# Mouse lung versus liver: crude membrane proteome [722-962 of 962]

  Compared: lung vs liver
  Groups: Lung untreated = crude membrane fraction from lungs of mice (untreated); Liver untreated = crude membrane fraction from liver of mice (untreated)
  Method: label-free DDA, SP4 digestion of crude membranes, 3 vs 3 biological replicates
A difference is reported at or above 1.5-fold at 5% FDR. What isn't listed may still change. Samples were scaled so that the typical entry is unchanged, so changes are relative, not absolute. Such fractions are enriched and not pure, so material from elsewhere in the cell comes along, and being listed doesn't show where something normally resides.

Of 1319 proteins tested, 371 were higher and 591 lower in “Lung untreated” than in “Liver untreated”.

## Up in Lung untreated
gene_name	protein	fold
Rab5c	Ras-related protein Rab-5C	3.1-fold
Psmb8	Proteasome subunit beta type-8	3.1-fold
A1bg	Alpha-1B-glycoprotein	3.1-fold
Pzp	Pregnancy zone protein	3.1-fold
Atp6v1a	V-type proton ATPase catalytic subunit A	3-fold
Nomo1	BOS complex subunit NOMO1	3-fold
Ppp2r1a	Serine/threonine-protein phosphatase 2A 65 kDa regulatory subunit A alpha isoform	2.9-fold
Mlec	Malectin	2.9-fold
Ppp2r2a	Serine/threonine-protein phosphatase 2A 55 kDa regulatory subunit B alpha isoform	2.9-fold
Tcirg1	V-type proton ATPase subunit a	2.9-fold
Ofd1	Centriole and centriolar satellite protein OFD1	2.8-fold
Rhoa	Transforming protein RhoA	2.8-fold
Rab10	Ras-related protein Rab-10	2.8-fold
Anxa11	Annexin A11	2.8-fold
H1-4	Histone H1.4	2.8-fold
Napa	Alpha-soluble NSF attachment protein	2.8-fold
Apoh	Beta-2-glycoprotein 1	2.7-fold
Capza2	F-actin-capping protein subunit alpha-2	2.7-fold
Fis1	Mitochondrial fission 1 protein	2.7-fold
Flot1	Flotillin-1	2.7-fold
Lman2	Vesicular integral-membrane protein VIP36	2.7-fold
Slc16a1	Monocarboxylate transporter 1	2.7-fold
Dstn	Destrin	2.6-fold
Ociad2	OCIA domain-containing protein 2	2.6-fold
Ywhaz	14-3-3 protein zeta/delta	2.6-fold
Rab1b	Ras-related protein Rab-1B	2.6-fold
Hnrnpd	Heterogeneous nuclear ribonucleoprotein D0	2.5-fold
Arpc2	Actin-related protein 2/3 complex subunit 2	2.5-fold
Rtn3	Reticulon-3	2.5-fold
Cand1	Cullin-associated NEDD8-dissociated protein 1	2.5-fold
Ywhah	14-3-3 protein eta	2.5-fold
Pon3	Serum paraoxonase/lactonase 3	2.5-fold
Ap2m1	AP-2 complex subunit mu	2.4-fold
Vgll1	Transcription cofactor vestigial-like protein 1	2.4-fold
Psmb2	Proteasome subunit beta type-2	2.4-fold
Psme2	Proteasome activator complex subunit 2	2.4-fold
Tmx1	Thioredoxin-related transmembrane protein 1	2.4-fold
Prpf19	Pre-mRNA-processing factor 19	2.4-fold
Arpc3	Actin-related protein 2/3 complex subunit 3	2.4-fold
Hm13	Signal peptide peptidase	2.4-fold
Hnrnpk	Heterogeneous nuclear ribonucleoprotein K	2.4-fold
Sacm1l	Phosphatidylinositol-3-phosphatase SAC1	2.4-fold
Prm3	Protamine-3	2.4-fold
Gpx4	Phospholipid hydroperoxide glutathione peroxidase GPX4	2.4-fold
Fn1	Fibronectin	2.4-fold
Chp1	Calcineurin B homologous protein 1	2.4-fold
Tm9sf3	Transmembrane 9 superfamily member 3	2.3-fold
Fmo1	Flavin-containing monooxygenase 1	2.3-fold
Man2a1	Alpha-mannosidase 2	2.3-fold
Arf4	ADP-ribosylation factor 4	2.3-fold
Slc29a1	Equilibrative nucleoside transporter 1	2.3-fold
Rab8a	Ras-related protein Rab-8A	2.3-fold
Tpm3	Tropomyosin 3, gamma	2.3-fold
Rhot1	Mitochondrial Rho GTPase 1	2.3-fold
Mtdh	Protein LYRIC	2.2-fold
Tmed7	Transmembrane emp24 domain-containing protein 7	2.2-fold
Rab1a	Ras-related protein Rab-1A	2.2-fold
Scarb2	Lysosome membrane protein 2	2.2-fold
Cltc	Clathrin heavy chain 1	2.2-fold
Serpinc1	Antithrombin-III	2.2-fold
Plxdc2	Plexin domain containing 2	2.2-fold
Slc39a7	Zinc transporter SLC39A7	2.2-fold
H3-3a/H3c2/H3c1/…	Histone H3.3	2.2-fold
Psmd12	26S proteasome non-ATPase regulatory subunit 12	2.2-fold
Snap23	Synaptosomal-associated protein 23	2.2-fold
Gps1	COP9 signalosome complex subunit 1	2.1-fold
Npm1	Nucleophosmin	2.1-fold
Sec62	Translocation protein SEC62	2.1-fold
Asah1	Acid ceramidase	2.1-fold
Ctnnb1	Catenin beta-1	2.1-fold
Cisd2	CDGSH iron-sulfur domain-containing protein 2	2.1-fold
Septin9	Septin-9	2.1-fold
Tubb5	Tubulin beta-5 chain	2-fold
Adrm1	Proteasomal ubiquitin receptor ADRM1	2-fold
Kpnb1	Importin subunit beta-1	2-fold
Tmed5	Transmembrane emp24 domain-containing protein 5	2-fold
Pdcd6ip	Programmed cell death 6-interacting protein	2-fold
Tmed9	Transmembrane emp24 domain-containing protein 9	2-fold
Timm44	Mitochondrial import inner membrane translocase subunit TIM44	2-fold
Bcap31	B-cell receptor-associated protein 31	2-fold
Irgm1	Immunity-related GTPase family M protein 1	1.9-fold
Actn4	Alpha-actinin-4	1.9-fold
Hbb-bs	Beta-globin	1.9-fold
Stx4	Syntaxin-4	1.9-fold
Snrpb	Small nuclear ribonucleoprotein-associated protein B	1.9-fold
Uggt1	UDP-glucose:glycoprotein glucosyltransferase 1	1.9-fold
Erlin2	Erlin-2	1.9-fold
Marcksl1	MARCKS-related protein	1.9-fold
Psmd1	26S proteasome non-ATPase regulatory subunit 1	1.9-fold
Gbp3	Guanylate-binding protein 3	1.8-fold
Psma7	Proteasome subunit alpha type-7	1.8-fold
Dhrs7	Dehydrogenase/reductase SDR family member 7	1.8-fold
Tmbim6	Transmembrane BAX inhibitor motif containing 6	1.8-fold
Pon1	Serum paraoxonase/arylesterase 1	1.8-fold
Vtn	Vitronectin	1.8-fold
Hnrnpu	Heterogeneous nuclear ribonucleoprotein U	1.8-fold
Psmd2	26S proteasome non-ATPase regulatory subunit 2	1.8-fold
Eef1b	Elongation factor 1-beta	1.8-fold
Hpgd	15-hydroxyprostaglandin dehydrogenase [NAD(+)]	1.8-fold
Rab5b	Ras-related protein Rab-5B	1.8-fold
Ppp1ca	Serine/threonine-protein phosphatase PP1-alpha catalytic subunit	1.8-fold
Ephx1	Epoxide hydrolase 1	1.7-fold
Csnk2a1	Casein kinase II subunit alpha	1.7-fold
Ighm	Immunoglobulin heavy constant mu	1.7-fold
Serpina3k	Serine protease inhibitor A3K	1.7-fold
Ap2a2	AP-2 complex subunit alpha-2	1.7-fold
Apoa1	Apolipoprotein A-I	1.7-fold
Atl3	Atlastin-3	1.7-fold
Ca2	Carbonic anhydrase 2	1.6-fold
Psme1	Proteasome activator complex subunit 1	1.6-fold
Idi2/Has2	Isopentenyl-diphosphate delta-isomerase 2	1.6-fold
Dhrs7b	Dehydrogenase/reductase SDR family member 7B	1.6-fold
Lcp1	Plastin-2	1.6-fold
Fgb	Fibrinogen beta chain	1.6-fold
Atp1a1	Sodium/potassium-transporting ATPase subunit alpha-1	1.6-fold
Aldoa	Fructose-bisphosphate aldolase A	1.6-fold
Slc25a11	Mitochondrial 2-oxoglutarate/malate carrier protein	1.5-fold
Inmt	Indolethylamine N-methyltransferase	1.5-fold
Psmd13	26S proteasome non-ATPase regulatory subunit 13	1.5-fold
Rab18	Ras-related protein Rab-18	1.5-fold

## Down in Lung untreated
gene	description	fold
Rpap1	RNA polymerase II-associated protein 1	2.9-fold
Adamts1	A disintegrin and metalloproteinase with thrombospondin motifs 1	2.9-fold
Lrrc1	Leucine-rich repeat-containing protein 1	2.9-fold
Ndufs5	NADH dehydrogenase [ubiquinone] iron-sulfur protein 5	2.9-fold
Mesp2	Mesoderm posterior protein 2	2.8-fold
Dhrs1	Dehydrogenase/reductase SDR family member 1	2.8-fold
Glis2	Zinc finger protein GLIS2	2.8-fold
Cyp4a12a	Cytochrome P450 4A12A	2.8-fold
Oplah	5-oxoprolinase	2.8-fold
Pnp	Purine nucleoside phosphorylase	2.7-fold
Mtch2	Mitochondrial carrier homolog 2	2.7-fold
Txndc5	Thioredoxin domain-containing protein 5	2.7-fold
Ndufaf4	NADH dehydrogenase [ubiquinone] 1 alpha subcomplex assembly factor 4	2.7-fold
Mbl2	Mannose-binding protein C	2.7-fold
Cog2	Conserved oligomeric Golgi complex subunit 2	2.7-fold
Map1s	Microtubule-associated protein 1S	2.6-fold
Slc25a10	Mitochondrial dicarboxylate carrier	2.6-fold
Ctsb	Cathepsin B	2.6-fold
Elovl4	Very long chain fatty acid elongase 4	2.6-fold
Fmo3	Flavin-containing monooxygenase 3	2.6-fold
Nucb1	Nucleobindin-1	2.6-fold
Ywhae	Tyrosine 3-monooxygenase/tryptophan 5-monooxygenase activation protein, epsilon polypeptide	2.6-fold
Hspa5	Endoplasmic reticulum chaperone BiP	2.6-fold
Gale	UDP-glucose 4-epimerase	2.6-fold
Chchd3	MICOS complex subunit Mic19	2.5-fold
Blvrb	Flavin reductase (NADPH)	2.5-fold
Rps8	Small ribosomal subunit protein eS8	2.5-fold
Itih2	Inter-alpha-trypsin inhibitor heavy chain H2	2.5-fold
Rplp2	Large ribosomal subunit protein P2	2.5-fold
Apoe	Apolipoprotein E	2.5-fold
Uqcrb	Cytochrome b-c1 complex subunit 7	2.5-fold
Khsrp	Far upstream element-binding protein 2	2.4-fold
Eif5a/Eif5a2	Eukaryotic translation initiation factor 5A-1	2.4-fold
Fkbp8	Peptidyl-prolyl cis-trans isomerase FKBP8	2.4-fold
Nufip1	FMR1-interacting protein NUFIP1	2.4-fold
Awat2	Acyl-CoA wax alcohol acyltransferase 2	2.4-fold
Slc25a20	Mitochondrial carnitine/acylcarnitine carrier protein	2.4-fold
Rpl4	Large ribosomal subunit protein uL4	2.4-fold
Ndufv3	NADH:ubiquinone oxidoreductase core subunit V3	2.3-fold
Gfap	Glial fibrillary acidic protein	2.3-fold
Rpl18	Large ribosomal subunit protein eL18	2.3-fold
Prkcsh	Glucosidase 2 subunit beta	2.3-fold
Coq9	Uncharacterized protein C16orf96 homolog	2.3-fold
Slc50a1	Sugar transporter SWEET1	2.3-fold
Tuba4a	Tubulin alpha-4A chain	2.3-fold
Rps11	Small ribosomal subunit protein uS17	2.3-fold
Alad	Delta-aminolevulinic acid dehydratase	2.3-fold
Hsp90b1	Endoplasmin	2.3-fold
Pttg1ip2	PTTG1IP family member 2	2.3-fold
Acly	ATP-citrate synthase	2.3-fold
Mug1	Murinoglobulin-1	2.3-fold
Slc25a5	ADP/ATP translocase 2	2.3-fold
Rnh1	Ribonuclease inhibitor	2.3-fold
Anxa7	Annexin A7	2.3-fold
Noto	Homeobox protein notochord	2.3-fold
Ppm1b	Protein phosphatase 1B	2.2-fold
Coil	Coilin	2.2-fold
Nobox	Homeobox protein NOBOX	2.2-fold
Rps7	Small ribosomal subunit protein eS7	2.2-fold
Abcc9	ATP-binding cassette sub-family C member 9	2.2-fold
Ndufb3	NADH dehydrogenase [ubiquinone] 1 beta subcomplex subunit 3	2.2-fold
Ndufa12	NADH dehydrogenase [ubiquinone] 1 alpha subcomplex subunit 12	2.2-fold
Rpl27	Large ribosomal subunit protein eL27	2.2-fold
Rps28	Small ribosomal subunit protein eS28	2.2-fold
Phb1	Prohibitin 1	2.2-fold
Snd1	Staphylococcal nuclease domain-containing protein 1	2.1-fold
Dhrs4	Dehydrogenase/reductase SDR family member 4	2.1-fold
Eef2	Elongation factor 2	2.1-fold
Lman1l	Protein ERGIC-53-like	2.1-fold
Ppih	Peptidyl-prolyl cis-trans isomerase H	2.1-fold
Stip1	Stress-induced-phosphoprotein 1	2.1-fold
Lsm6	U6 snRNA-associated Sm-like protein LSm6	2-fold
Dnaja1	DnaJ homolog subfamily A member 1	2-fold
Tor1aip2	Torsin-1A-interacting protein 2	2-fold
Hsd17b13	17-beta-hydroxysteroid dehydrogenase 13	2-fold
Chrna5	Neuronal acetylcholine receptor subunit alpha-5	2-fold
Rps14	Small ribosomal subunit protein uS11	2-fold
Eef1g	Elongation factor 1-gamma	2-fold
Afg3l2	Mitochondrial inner membrane m-AAA protease component AFG3L2	2-fold
Rdh11	Retinol dehydrogenase 11	2-fold
Nampt	Nicotinamide phosphoribosyltransferase	1.9-fold
Rrbp1	Ribosome-binding protein 1	1.9-fold
Cpne1	Copine-1	1.9-fold
Eif3b	Eukaryotic translation initiation factor 3 subunit B	1.9-fold
Lrpap1	Alpha-2-macroglobulin receptor-associated protein	1.9-fold
Pgrmc1	Membrane-associated progesterone receptor component 1	1.9-fold
Immt	MICOS complex subunit Mic60	1.9-fold
Rpl7	Large ribosomal subunit protein uL30	1.9-fold
Eef1d	Elongation factor 1-delta	1.8-fold
Rps3a	Small ribosomal subunit protein eS1	1.8-fold
Eef1a1	Elongation factor 1-alpha 1	1.8-fold
Abhd5	1-acylglycerol-3-phosphate O-acyltransferase ABHD5	1.8-fold
Maob	Amine oxidase [flavin-containing] B	1.8-fold
Mrc1	Macrophage mannose receptor 1	1.8-fold
Rpl6	Large ribosomal subunit protein eL6	1.8-fold
Rps2	Small ribosomal subunit protein uS5	1.8-fold
Hspa8	Heat shock cognate 71 kDa protein	1.8-fold
Comt	Catechol O-methyltransferase	1.8-fold
Ky	Kyphoscoliosis peptidase	1.7-fold
Calr	Calreticulin	1.7-fold
Ndufa11	NADH dehydrogenase [ubiquinone] 1 alpha subcomplex subunit 11	1.7-fold
Ndufa6	NADH dehydrogenase [ubiquinone] 1 alpha subcomplex subunit 6	1.7-fold
Letm1	Mitochondrial proton/calcium exchanger protein	1.7-fold
Prdx6	Peroxiredoxin-6	1.7-fold
Rpl9	Large ribosomal subunit protein uL6	1.7-fold
Cyp2d22	Cytochrome P450	1.7-fold
Pdia6	Protein disulfide-isomerase A6	1.7-fold
Ebna1bp2	EBNA1 binding protein 2	1.7-fold
Lasp1	LIM and SH3 domain protein 1	1.7-fold
Rpl26	Large ribosomal subunit protein uL24	1.7-fold
Ptges2	Prostaglandin E synthase 2	1.6-fold
Rpl7a	Large ribosomal subunit protein eL8	1.6-fold
Eif4a1	Eukaryotic initiation factor 4A-I	1.6-fold
Rpl35	Large ribosomal subunit protein uL29	1.6-fold
Vdac1	Non-selective voltage-gated ion channel VDAC1	1.6-fold
Rpl22	Large ribosomal subunit protein eL22	1.6-fold
Rpl13	Large ribosomal subunit protein eL13	1.6-fold
Ahsg	Alpha-2-HS-glycoprotein	1.6-fold
Rps16	Small ribosomal subunit protein uS9	1.5-fold
Llcfc1	Sperm-egg fusion protein LLCFC1	1.5-fold
Uba1	Ubiquitin-like modifier-activating enzyme 1	1.5-fold